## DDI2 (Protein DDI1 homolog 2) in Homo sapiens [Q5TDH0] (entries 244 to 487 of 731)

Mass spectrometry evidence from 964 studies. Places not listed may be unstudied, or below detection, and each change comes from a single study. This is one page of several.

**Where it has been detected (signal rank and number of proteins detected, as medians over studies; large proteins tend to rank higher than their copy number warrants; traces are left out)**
nasal epithelium ALI culture; no. 1800 of 4300 (1 study)
RMG-1 cells; no. 1400 of 2500 (1 study)
lentoid bodies; no. 2600 of 8700 (1 study)
cardiac endothelial cells; no. 2600 of 8400 (1 study)
monocytes; no. 1500 of 2800 (3 studies, 1200 to 2000)
HEL cells; no. 2100 of 5500 (1 study)
U937 cells; no. 2200 of 5800 (5 studies, 1200 to 2700)
bone marrow plasma cells; no. 2000 of 4900 (2 studies)
PLB-985 cells; no. 2200 of 5900 (1 study)
colorectal cancer organoids; no. 2200 of 6200 (3 studies, 1300 to 3200)
lung; no. 1800 of 4000 (8 studies, middle half 1500 to 2200)
urothelial tumor cells; no. 1800 of 3700 (1 study)
esophagus; no. 2000 of 4600 (4 studies, 1200 to 2500)
293T cells (Homo sapiens with Severe acute respiratory syndrome coronavirus 2); no. 2500 of 7600 (1 study)
aortic valve; no. 1800 of 3800 (1 study)
NCI-H1568 cells; no. 2400 of 7200 (1 study)
AML blasts; no. 2200 of 5800 (2 studies, 1600 to 2800)
SKOV3-IP1 cells; no. 2300 of 6300 (1 study)
hepatocytes; no. 1700 of 3400 (6 studies, 470 to 2200)
iPSC-derived podocytes; no. 1700 of 3400 (1 study)
KG-1 cells; no. 2300 of 6000 (1 study)
small airway; no. 1500 of 2600 (1 study)
293T cells; no. 2500 of 7600 (1 study)
nasal epithelium ALI culture (Homo sapiens with Severe acute respiratory syndrome coronavirus 2); no. 1900 of 4300 (1 study)
SKM-1 cells; no. 2300 of 6000 (1 study)
CD8+ T cells; no. 1500 of 2600 (3 studies, 1400 to 1600)
NT2-D1 cells; no. 2000 of 4800 (1 study)
iPSC-derived myoblasts; no. 2200 of 5700 (1 study)
HCT116 cells; no. 2300 of 6000 (25 studies, middle half 2100 to 2500)
CD34+ hematopoietic stem/progenitor cells; no. 2500 of 7000 (1 study)
BLM cells; no. 2600 of 7700 (1 study)
UPMM3 cells; no. 1700 of 3200 (1 study)
BxPC-3 cells; no. 1700 of 3400 (2 studies)
SNU-C5 cells; no. 2600 of 8000 (1 study)
carotid atherosclerotic plaque; no. 2000 of 4400 (1 study)
induced hepatocytes; no. 2300 of 5900 (1 study)
exocrine pancreas; no. 2300 of 5800 (2 studies, 2100 to 2400)
placental villi (Homo sapiens with Zika virus); no. 1700 of 3200 (1 study)
SW620 cells; no. 2400 of 6700 (4 studies, 2100 to 3100)
HGEK-16 gingival keratinocytes (Homo sapiens with Aggregatibacter actinomycetemcomitans); no. 1700 of 3300 (1 study)
umbilical cord blood; no. 1400 of 2200 (1 study)
SH-SY5Y cells; no. 2600 of 7500 (11 studies, middle half 2200 to 3200)
kidney endothelial cells; no. 2800 of 8500 (1 study)
HGEK-16 gingival keratinocytes; no. 1700 of 3100 (1 study)
Ishikawa cells; no. 2200 of 5400 (2 studies, 1900 to 2500)
MCF10A cells; no. 2300 of 5600 (9 studies, middle half 2100 to 2600)
placental villi; no. 1700 of 3200 (1 study)
JHOC-5 cells; no. 2500 of 6900 (2 studies, 2100 to 2900)
myocardium; no. 1600 of 2800 (1 study)
Huh7 xenograft tumor (Homo sapiens with Mus musculus); no. 2000 of 4400 (1 study)
HepAD38 cells; no. 2000 of 4400 (1 study)
2-cell embryo; no. 2400 of 6100 (1 study)
coronary artery endothelial cells; no. 2100 of 4700 (3 studies, 2000 to 2600)
gastric cancer cell lines; no. 2600 of 7500 (1 study)
monocyte-derived mature dendritic cells (Homo sapiens with Human alphaherpesvirus 1); no. 1900 of 3900 (1 study)
OCI-AML3 cells; no. 2200 of 5100 (2 studies, 1900 to 2400)
MCF-7 cells; no. 2200 of 5200 (26 studies, middle half 1900 to 2600)
UPMM2 cells; no. 1700 of 3000 (1 study)
U1 cells (Homo sapiens with Human immunodeficiency virus 1); no. 2500 of 6400 (1 study)
HPAC cells; no. 2400 of 6100 (1 study)
hepatic progenitor cells; no. 1800 of 3400 (1 study)
hESC-derived organoids; no. 2600 of 7200 (1 study)
blood neutrophils; no. 1900 of 3900 (6 studies, 530 to 3000)
HT-1080 cells; no. 2800 of 8200 (3 studies, 2400 to 3100)
left atrium; no. 2300 of 5300 (1 study)
tumor; no. 2500 of 6200 (1 study)
DLD-1 cells; no. 2300 of 5600 (6 studies, 1100 to 2600)
placenta; no. 1600 of 2500 (1 study)
T2 cells; no. 2100 of 4700 (1 study)
Hs 578T cells; no. 2300 of 5500 (1 study)
articular chondrocytes; no. 2700 of 7200 (1 study)
trophoblast stem cells; no. 2300 of 5200 (2 studies, 1700 to 2800)
kidney; no. 2000 of 3900 (5 studies, 1200 to 4000)
A431 cells; no. 2800 of 7900 (3 studies, 2000 to 4900)
H4 neuroglioma cells; no. 1800 of 3500 (1 study)
MV4-11 cells; no. 2600 of 6700 (5 studies, 1900 to 2800)
peripheral blood leukocytes; no. 2000 of 4100 (1 study)
osteosarcoma cells; no. 2700 of 7100 (1 study)
endothelial colony forming cells; no. 2900 of 8300 (1 study)
Caki-1 cells; no. 1500 of 2200 (1 study)
A375 cells; no. 2500 of 6000 (13 studies, middle half 2000 to 3200)
KG-1a cells; no. 2500 of 6000 (1 study)
anterior lens capsule; no. 2400 of 5500 (1 study)
iPS cells; no. 2100 of 4300 (3 studies, 1900 to 2600)
colon cancer cells; no. 2500 of 6100 (1 study)
THP-1 macrophages; no. 2400 of 5500 (7 studies, 1200 to 3200)
BT-549 cells; no. 2500 of 5900 (4 studies, 1500 to 3300)
ileum; no. 1900 of 3500 (1 study)
A549 cells (Homo sapiens with Simian adenovirus Y25 with Severe acute respiratory syndrome coronavirus 2); no. 2600 of 6400 (1 study)
pancreatic tumor; no. 2900 of 8200 (2 studies, 2700 to 3100)
luminal progenitor cells; no. 2500 of 5800 (1 study)
BeWo b30 cells; no. 2100 of 4000 (1 study)
LM3 cells; no. 2400 of 5300 (1 study)
iPSC-derived microglia; no. 2700 of 6700 (2 studies, 1700 to 3600)
HGEK-16 gingival keratinocytes (Homo sapiens with Aggregatibacter aphrophilus with Aggregatibacter actinomycetemcomitans); no. 1900 of 3300 (1 study)
SW48 cells; no. 1900 of 3400 (1 study)
MOLM-13 cells; no. 2500 of 5800 (3 studies, 1600 to 2800)
LS174T cells; no. 2200 of 4700 (2 studies, 2000 to 2500)
NB4 cells; no. 2300 of 4900 (2 studies)
liver spheroids; no. 2500 of 5900 (1 study)
AMO-1 cells; no. 2400 of 5300 (1 study)
honeycomb cyst airway; no. 1900 of 3500 (1 study)
BT-20 cells; no. 2600 of 6000 (2 studies, 1800 to 3300)
iPSC-derived endothelial cells; no. 2700 of 6700 (1 study)
skin; no. 2000 of 3600 (8 studies, middle half 1100 to 2200)
PL-21 cells; no. 2500 of 5700 (1 study)
OVSAHO cells; no. 2300 of 5000 (1 study)
HL-60 cells; no. 2500 of 5500 (4 studies, 2400 to 2600)
BE(2)-C cells; no. 2900 of 7400 (1 study)
pelvis bone marrow; no. 2500 of 5500 (1 study)
mesenchymal stem cells; no. 2800 of 6900 (2 studies, 2500 to 3100)
meninges; no. 1600 of 2400 (1 study)
HaCaT cells; no. 2900 of 7500 (4 studies, 2300 to 3800)
dermal lymphatic endothelial cells; no. 2300 of 4600 (1 study)
Calu-3 cells (Homo sapiens with Severe acute respiratory syndrome coronavirus 2); no. 2900 of 7400 (3 studies, 2800 to 3600)
HUVEC; no. 2900 of 7500 (4 studies, 2400 to 3400)
skin tumor; no. 2700 of 6500 (1 study)
NCI-H838 cells; no. 1900 of 3100 (1 study)
entorhinal cortex; no. 2300 of 4800 (1 study)
EGI-1 cells; no. 2600 of 5800 (1 study)
colon; no. 2200 of 4400 (5 studies, 1600 to 2900)
urothelial cells; no. 2900 of 7500 (1 study)
lung microvascular endothelial cells; no. 2300 of 4600 (1 study)
143B cells; no. 2300 of 4500 (1 study)
PC-3 and PC-3M cells; no. 1700 of 2600 (1 study)
NCI-H23 cells; no. 2500 of 5400 (2 studies, 960 to 4000)
SW480 cells; no. 2800 of 6700 (8 studies, middle half 1800 to 3300)
jejunal mucosa; no. 2700 of 6400 (1 study)
IMR-90 cells; no. 3000 of 7500 (1 study)
KYSE-270 cells; no. 3100 of 8300 (1 study)
urothelial cells (Homo sapiens with BK polyomavirus); no. 3000 of 7500 (1 study)
iPSC-derived midbrain dopaminergic neurons; no. 2800 of 6800 (2 studies, 2700 to 3000)
pancreatic islets; no. 2400 of 4700 (3 studies, 2300 to 3200)
prefrontal cortex; no. 3200 of 8500 (1 study)
SCC13 cells; no. 2300 of 4400 (1 study)
MIA PaCa-2 cells; no. 2700 of 6100 (8 studies, middle half 2600 to 3100)
frontal cortex; no. 2600 of 5500 (2 studies, 2300 to 2800)
thyroid gland; no. 2200 of 4100 (2 studies, 2200 to 2300)
Hep3B2.1-7 cells; no. 2800 of 6600 (1 study)
hepatocyte spheroids; no. 2000 of 3200 (1 study)
hTERT RPE-1 cells; no. 3100 of 7800 (2 studies, 2600 to 3500)
COR-L24 cells; no. 3200 of 8500 (1 study)
THP-1 cells (Homo sapiens with Semliki Forest virus); no. 2500 of 4900 (1 study)
alveolar type 2 epithelial cells; no. 1800 of 2600 (1 study)
SNU-387 cells; no. 2800 of 6300 (2 studies, 2200 to 3400)
CD34+ bone marrow cells; no. 2300 of 4100 (1 study)
SK-OV-3 cells; no. 2200 of 3900 (5 studies, 1000 to 2300)
rectal cancer; no. 2200 of 4000 (1 study)
hippocampus; no. 2400 of 4700 (2 studies, 2000 to 2800)
OV81.2 cells; no. 3000 of 7200 (1 study)
acute myeloid leukemia cells; no. 2300 of 4300 (1 study)
2102Ep cells; no. 2000 of 3200 (1 study)
Calu-3 cells; no. 3100 of 7400 (2 studies, 2900 to 3200)
skin-derived mast cells; no. 2300 of 4100 (1 study)
HFFF-TERT fibroblasts (Homo sapiens with human cytomegalovirus); no. 2700 of 5800 (1 study)
monocytes (Homo sapiens with Zika virus); no. 1900 of 2800 (1 study)
MDA-MB-231-LM2 cells; no. 2700 of 5600 (1 study)
SEM cells; no. 3200 of 8100 (1 study)
THP-1 cells; no. 2800 of 6000 (11 studies, middle half 2600 to 3000)
OMM2.5 cells; no. 2100 of 3400 (1 study)
KBM-7 cells; no. 3100 of 7500 (1 study)
ML-2 cells; no. 2700 of 5800 (1 study)
pancreatic neuroendocrine neoplasm; no. 3000 of 7000 (1 study)
NCI-H660 cells; no. 3500 of 9500 (1 study)
A549 cells; no. 3100 of 7200 (19 studies, middle half 2600 to 3700)
BT40 cells; no. 2500 of 4600 (1 study)
induced regulatory T cells; no. 2200 of 3500 (1 study)
MKL-1 cells (Homo sapiens with Merkel cell polyomavirus); no. 2300 of 3900 (1 study)
CD4+CCR6+ T cells; no. 2600 of 5000 (1 study)
SK-MEL-2 cells; no. 3000 of 6600 (1 study)
SCC-25 cells; no. 2100 of 3300 (1 study)
CA1 region of hippocampus; no. 2700 of 5300 (1 study)
adipocytes; no. 2200 of 3700 (2 studies, 2000 to 2500)
soleus muscle; no. 2200 of 3600 (1 study)
pancreatic cancer cell lines; no. 2200 of 3500 (1 study)
DU145 cells; no. 2900 of 6200 (2 studies, 2500 to 3300)
N/TERT keratinocytes; no. 2500 of 4700 (1 study)
colorectal tumor; no. 2900 of 6100 (3 studies, 2200 to 2900)
SK-MEL-239 cells; no. 2500 of 4700 (1 study)
brain; no. 2600 of 5100 (3 studies, 2500 to 2900)
AsPC-1 cells; no. 3000 of 6700 (1 study)
U2OS cells; no. 3100 of 7000 (10 studies, middle half 2600 to 3300)
peripheral blood AML blasts; no. 2800 of 5500 (1 study)
HFFF2 cells (Homo sapiens with Human betaherpesvirus 5); no. 3100 of 6800 (1 study)
Expi293F cells; no. 2200 of 3400 (1 study)
brainstem organoids; no. 2000 of 3000 (1 study)
transplanted colon organoids; no. 2600 of 4700 (1 study)
TIG-3 cells; no. 3100 of 6700 (1 study)
KM12 cells; no. 2800 of 5500 (2 studies, 2700 to 2800)
head and neck squamous cell carcinoma tumor; no. 3600 of 9200 (1 study)
HCT-15 cells; no. 2900 of 5900 (2 studies, 2400 to 3400)
KM12L4a cells; no. 2800 of 5600 (1 study)
ChiPS4 cells; no. 2400 of 3900 (1 study)
AML cells; no. 2900 of 5800 (4 studies, 1600 to 3800)
heart left ventricle; no. 3100 of 6800 (2 studies, 2400 to 3900)
SNU-423 cells; no. 3100 of 6600 (1 study)
cholangiocytes; no. 3300 of 7500 (1 study)
AC16 cells (Homo sapiens with Severe acute respiratory syndrome coronavirus 2); no. 2500 of 4400 (1 study)
A375R cells; no. 2900 of 5600 (1 study)
colon mucosa; no. 2600 of 4600 (2 studies, 2500 to 2700)
metastatic pancreatic ductal adenocarcinoma tumor; no. 3200 of 7000 (1 study)
SUM159PT cells; no. 2900 of 5600 (5 studies, 2100 to 3200)
brain microvascular endothelial cells; no. 2700 of 4900 (5 studies, 2000 to 2900)
DKFZ-BT40 cells; no. 2900 of 5600 (1 study)
HPAF-II cells; no. 2700 of 4900 (1 study)
WM239A cells; no. 3300 of 7200 (1 study)
peripheral blood leukemia cells; no. 2900 of 5600 (3 studies, 2700 to 3400)
MCF7 and T47D cells; no. 3300 of 7400 (1 study)
PC-3 cells; no. 3300 of 7200 (6 studies, 2600 to 4600)
U-87 MG cells; no. 3400 of 7900 (2 studies, 3100 to 3700)
NCI-H292 cells; no. 3000 of 6000 (1 study)
Panc-1 cells; no. 3200 of 6600 (5 studies, 2600 to 3700)
RCC4 cells; no. 3100 of 6300 (1 study)
keratinocytes; no. 2500 of 4200 (5 studies, 2100 to 2900)
cerebral cortex; no. 2900 of 5600 (3 studies, 2400 to 2900)
SK-MEL-147 cells; no. 3500 of 8000 (1 study)
fibroblasts (Homo sapiens with human cytomegalovirus); no. 3200 of 6600 (1 study)
right atrium; no. 2800 of 5200 (2 studies, 2400 to 3300)
CD4+ CAR-T cells; no. 2800 of 5100 (1 study)
iPSC-derived neuronal cells; no. 3400 of 7600 (1 study)
stem cell-derived cardiomyocyte aggregates; no. 2500 of 4000 (1 study)
Panc 10.05 cells; no. 2900 of 5500 (1 study)
KMS-34 cells; no. 2700 of 4700 (1 study)
endothelial cells; no. 2600 of 4300 (1 study)
THP-1 macrophages (Homo sapiens with Vaccinia virus); no. 3400 of 7200 (1 study)
SCC61 cells; no. 2300 of 3300 (1 study)
kidney cortex; no. 3100 of 6200 (1 study)
A549 cells (Homo sapiens with Severe acute respiratory syndrome coronavirus 2); no. 3100 of 6000 (2 studies, 2200 to 4100)
iPSC-derived neural cells; no. 3700 of 8300 (1 study)
NCI-H1975 cells; no. 3600 of 7900 (1 study)
perirhinal cortex; no. 2800 of 4900 (1 study)
cortical organoids; no. 3000 of 5500 (2 studies)
activated CD4+ T cells; no. 2400 of 3400 (1 study)
dermal fibroblasts; no. 3100 of 5800 (7 studies, 2200 to 4500)
high-grade glioma; no. 2700 of 4600 (1 study)
platelets; no. 2400 of 3600 (2 studies, 2100 to 2800)
A431/CCKBR cells; no. 2400 of 3500 (1 study)
blastocyst; no. 3100 of 5800 (1 study)
iPSC-derived cardiomyocytes; no. 3300 of 6500 (3 studies, 2600 to 3700)
ARPE-19 cells; no. 3300 of 6600 (2 studies, 2900 to 3700)
synovial fibroblasts; no. 3200 of 6000 (1 study)
451Lu cells; no. 2600 of 4000 (1 study)
NB1 cells; no. 3800 of 8300 (2 studies, 3700 to 3800)
enteroids; no. 3300 of 6300 (1 study)